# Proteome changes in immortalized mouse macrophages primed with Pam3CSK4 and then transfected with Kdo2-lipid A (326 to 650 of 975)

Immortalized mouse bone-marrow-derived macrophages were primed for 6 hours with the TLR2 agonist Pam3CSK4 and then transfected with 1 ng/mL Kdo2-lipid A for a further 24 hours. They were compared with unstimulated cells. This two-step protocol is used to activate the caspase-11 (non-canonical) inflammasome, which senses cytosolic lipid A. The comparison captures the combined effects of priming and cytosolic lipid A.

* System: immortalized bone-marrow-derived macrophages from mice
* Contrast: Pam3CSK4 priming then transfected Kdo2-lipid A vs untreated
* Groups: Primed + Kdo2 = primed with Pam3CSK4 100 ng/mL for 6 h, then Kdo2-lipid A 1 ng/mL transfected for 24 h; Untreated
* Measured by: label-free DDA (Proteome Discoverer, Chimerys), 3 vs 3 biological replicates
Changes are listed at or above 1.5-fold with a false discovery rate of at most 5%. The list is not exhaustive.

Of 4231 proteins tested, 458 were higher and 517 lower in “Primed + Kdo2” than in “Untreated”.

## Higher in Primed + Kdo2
gene	factor	replicates_agreeing
Marcks	3×	3/3
Rbm27	3×	3/3
Tor3a	3×	3/3
Igf2bp2	2.9×	3/3
Ube2l6	2.9×	3/3
Ylpm1	2.9×	3/3
Rai14	2.9×	3/3
Ap3s1	2.9×	3/3
Rilpl2	2.9×	3/3
Arap1	2.9×	3/3
Rab11fip1	2.9×	3/3
Oas2	2.8×	3/3
Bcat1	2.8×	3/3
Rigi	2.8×	3/3
Dcakd	2.8×	3/3
Kctd10	2.8×	3/3
Map7d1	2.8×	3/3
Xaf1	2.8×	3/3
Mycbp2	2.8×	3/3
Med24	2.8×	3/3
Ifi44	2.8×	3/3
Abracl	2.8×	3/3
Usp36	2.8×	3/3
Micall2	2.8×	3/3
Poglut1	2.7×	3/3
Dhx58	2.7×	3/3
Acbd6	2.7×	3/3
Psmb9	2.7×	3/3
Ccl9	2.7×	3/3
Flot1	2.7×	3/3
Mtr	2.7×	3/3
Trip4	2.7×	3/3
Arf5	2.6×	3/3
Ddt	2.6×	3/3
Dnajc2	2.6×	3/3
Nol10	2.6×	3/3
Mocos	2.6×	3/3
Tmed5	2.6×	3/3
Msr1	2.6×	3/3
Ampd3	2.6×	3/3
Bbx	2.5×	3/3
Atp9b	2.5×	3/3
Prdx1	2.5×	3/3
Daxx	2.5×	3/3
Stat1	2.5×	3/3
Atp13a1	2.5×	3/3
Tmem11	2.5×	3/3
Sp100	2.5×	3/3
Scyl2	2.5×	3/3
Bsdc1	2.5×	3/3
B2m	2.5×	3/3
Ascc2	2.5×	3/3
Hck	2.5×	3/3
Ifi35	2.5×	3/3
Lacc1	2.5×	3/3
Ndufa4	2.5×	3/3
Gclm	2.4×	3/3
Tom1l2	2.4×	3/3
Slfn9	2.4×	3/3
Dtymk	2.4×	3/3
Stat2	2.4×	3/3
Trex1	2.4×	3/3
Coro1b	2.4×	3/3
Synj1	2.4×	3/3
Sltm	2.4×	3/3
Alox5ap	2.3×	3/3
Gk	2.3×	3/3
Sar1a	2.3×	3/3
Tep1	2.3×	3/3
Rps23	2.3×	3/3
Nenf	2.3×	3/3
Parp12	2.3×	3/3
Sp110	2.3×	3/3
Cwc25	2.3×	3/3
Flnb	2.3×	3/3
Pstpip1	2.3×	3/3
Fntb	2.3×	3/3
Triobp	2.3×	3/3
Rac2	2.3×	3/3
Ass1	2.3×	3/3
Lcp2	2.3×	3/3
Ddx52	2.3×	3/3
Sdcbp	2.3×	3/3
Ckap5	2.3×	3/3
Nlrp3	2.2×	3/3
Plek	2.2×	3/3
Gtf2e2	2.2×	3/3
Rnf213	2.2×	3/3
Fam98a	2.2×	3/3
Rrbp1	2.2×	3/3
Ifrd1	2.2×	3/3
Nadk	2.2×	3/3
Oas1a	2.2×	3/3
Faim	2.2×	3/3
Creld2	2.2×	3/3
Dnajc10	2.2×	3/3
Glipr2	2.2×	3/3
Def6	2.2×	3/3
Lpp	2.2×	3/3
Tlk1	2.1×	3/3
Syk	2.1×	3/3
Rab24	2.1×	3/3
Tnfaip8	2.1×	3/3
Pik3ap1	2.1×	3/3
Stk10	2.1×	3/3
Hectd1	2.1×	3/3
Kif5b	2.1×	3/3
Pum3	2.1×	3/3
Flna	2.1×	3/3
Ptrh2	2.1×	3/3
Adgre1	2.1×	3/3
Rassf4	2.1×	3/3
Myo1e	2.1×	3/3
Tgm2	2.1×	3/3
Helz2	2.1×	3/3
Oas3	2.1×	3/3
Lrrfip2	2.1×	3/3
Pafah2	2.1×	3/3
Lipa	2×	3/3
Ube2m	2×	3/3
Uba7	2×	3/3
Armc6	2×	3/3
Mtmr6	2×	3/3
Parp9	2×	3/3
Scoc	2×	3/3
Skap2	2×	3/3
Sh3pxd2b	2×	3/3
Ovca2	2×	3/3
Fuca2	2×	3/3
Trmt1	2×	3/3
Cfp	2×	3/3
Tbcb	2×	3/3
Esd	2×	3/3
Txnrd1	2×	3/3
Marcksl1	2×	3/3
Ezr	2×	3/3
Top1	2×	3/3
Stap1	2×	3/3
Vasp	2×	3/3
Ube2d3	2×	3/3
Hcls1	2×	3/3
Prex1	1.9×	3/3
Ddx21	1.9×	3/3
Rpl22	1.9×	3/3
Gpn3	1.9×	3/3
Gipc1	1.9×	3/3
Samhd1	1.9×	3/3
Irgm1	1.9×	3/3
Sphk2	1.9×	3/3
Eef1a1	1.9×	3/3
Map3k7	1.9×	3/3
Lrrc59	1.9×	3/3
Sptlc2	1.9×	3/3
Blvrb	1.9×	3/3
Lrrc40	1.9×	3/3
Rap2b	1.9×	3/3
Ccdc124	1.9×	3/3
Adar	1.9×	3/3
Surf4	1.9×	3/3
Acot7	1.9×	3/3
Ppip5k2	1.9×	3/3
Cyria	1.9×	3/3

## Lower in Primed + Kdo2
gene	factor	replicates_agreeing
Aaas	2.9×	3/3
Entpd5	2.9×	2/2
Rnf25	2.8×	3/3
Trpv2	2.8×	3/3
Fn1	2.8×	3/3
Ercc6l	2.8×	3/3
Cdkn1a	2.8×	3/3
Camk2g	2.8×	2/2
Ftl1	2.8×	3/3
Ndufv1	2.7×	3/3
Gstz1	2.7×	2/2
Atp5me	2.7×	3/3
Acot13	2.7×	2/2
Mrpl40	2.7×	3/3
Elp5	2.7×	3/3
Atp5mf	2.7×	3/3
Uqcrb	2.7×	2/2
Gmeb2	2.6×	2/2
Tomm22	2.6×	2/2
Yars2	2.6×	3/3
Wdr74	2.6×	3/3
Hint2	2.6×	3/3
Txn2	2.6×	2/2
Nrp2	2.6×	3/3
Gatd3	2.6×	3/3
Lsp1	2.6×	3/3
C1qc	2.5×	3/3
Acaa2	2.5×	3/3
Pals2	2.5×	3/3
Bag4	2.5×	3/3
Sdad1	2.5×	3/3
Nucks1	2.5×	3/3
Hsdl2	2.5×	2/2
Cd44	2.5×	3/3
Cmss1	2.5×	3/3
Uqcrc2	2.5×	3/3
Rnaseh2c	2.5×	3/3
Adat3	2.5×	2/2
Fgfr1op2	2.5×	3/3
Tprkb	2.5×	3/3
Ccs	2.5×	3/3
Slain2	2.5×	2/2
Naf1	2.4×	3/3
Uqcc2	2.4×	3/3
Dars2	2.4×	3/3
Ndufa5	2.4×	3/3
Cnpy4	2.4×	3/3
Mmut	2.4×	3/3
Rasal3	2.4×	3/3
Immt	2.4×	3/3
Ccnk	2.4×	3/3
Poglut2	2.4×	3/3
H1-5	2.4×	3/3
Rngtt	2.4×	3/3
Galm	2.4×	3/3
Rpap1	2.4×	3/3
Fyn	2.4×	3/3
Nol7	2.4×	3/3
Stn1	2.3×	3/3
Crnkl1	2.3×	3/3
Gtf3c4	2.3×	3/3
Eps15	2.3×	3/3
Ncapd2	2.3×	3/3
Fdxr	2.3×	3/3
Papola	2.3×	3/3
Pycr3	2.3×	3/3
Iars2	2.3×	3/3
Vamp4	2.3×	3/3
Ppat	2.3×	3/3
Selenbp1	2.3×	3/3
Ptpra	2.3×	3/3
Hibch	2.3×	3/3
Eif2ak4	2.3×	3/3
Irak4	2.3×	3/3
Npl	2.3×	3/3
Ddhd2	2.3×	3/3
Ubtf	2.2×	3/3
Mphosph6	2.2×	3/3
Tle3	2.2×	3/3
Atp5pb	2.2×	3/3
Vdac1	2.2×	3/3
Rbm7	2.2×	3/3
Lmnb2	2.2×	3/3
Iscu	2.2×	3/3
Rcsd1	2.2×	3/3
Suclg2	2.2×	3/3
Arrb1	2.2×	3/3
Rrm1	2.2×	3/3
Ube2q2	2.2×	2/2
Wapl	2.2×	3/3
Cst3	2.2×	3/3
Atl3	2.2×	2/2
Nudcd3	2.2×	3/3
Sdf4	2.2×	2/2
Spast	2.2×	3/3
Daglb	2.2×	3/3
Fli1	2.2×	3/3
Itsn2	2.2×	3/3
Dnajc24	2.2×	3/3
Ckap4	2.2×	3/3
Itgb1	2.2×	3/3
Me2	2.2×	3/3
Clybl	2.2×	3/3
Slc25a4	2.2×	3/3
Ndufs6	2.1×	3/3
Polr2d	2.1×	3/3
Thg1l	2.1×	3/3
Mrps26	2.1×	3/3
Irak2	2.1×	2/2
Fes	2.1×	3/3
Hadhb	2.1×	3/3
Acox1	2.1×	3/3
Ak3	2.1×	3/3
Fam32a	2.1×	3/3
Etfdh	2.1×	3/3
Msi2	2.1×	3/3
Gabpa	2.1×	3/3
Rin2	2.1×	3/3
Rpl7l1	2.1×	3/3
Kpna1	2.1×	3/3
Epb41	2.1×	3/3
Fech	2.1×	3/3
Sdhb	2.1×	3/3
Cmas	2.1×	3/3
Ctdp1	2.1×	3/3
Sf3a1	2.1×	3/3
Slc38a2	2.1×	3/3
Itga4	2.1×	3/3
Fmc1	2.1×	3/3
Ech1	2.1×	3/3
Ntpcr	2.1×	3/3
Cpsf4	2.1×	2/2
Vamp3	2×	3/3
Dnase2	2×	3/3
Pola2	2×	3/3
Eci1	2×	3/3
Scrn3	2×	3/3
Nvl	2×	3/3
Papss1	2×	3/3
Rad23a	2×	3/3
Osbpl8	2×	3/3
Ahcyl2	2×	3/3
Slc16a3	2×	3/3
Dtd2	2×	3/3
Acadsb	2×	3/3
Anapc5	2×	3/3
Scamp3	2×	3/3
Actl6a	2×	3/3
Spin1	2×	3/3
Cd300a	2×	3/3
Nab2	2×	3/3
Msh6	2×	3/3
Ero1b	2×	3/3
Hpgds	2×	3/3
Mrc1	2×	3/3
Arl8a	2×	3/3
Gtf2e1	2×	3/3
Map2k3	1.9×	3/3
Pla2g15	1.9×	3/3
Bsg	1.9×	3/3
Asph	1.9×	3/3
Glrx5	1.9×	3/3
Smpdl3b	1.9×	3/3